# si:ch211-106j24.1 – Aminopeptidase, Danio rerio

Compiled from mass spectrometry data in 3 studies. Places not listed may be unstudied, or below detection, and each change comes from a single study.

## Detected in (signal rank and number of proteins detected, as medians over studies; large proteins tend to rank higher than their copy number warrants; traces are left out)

* eye [no. 1500 of 2700 (1 study)]
* larva [no. 3200 of 6000 (1 study)]
* embryo [no. 5100 of 7700 (1 study)]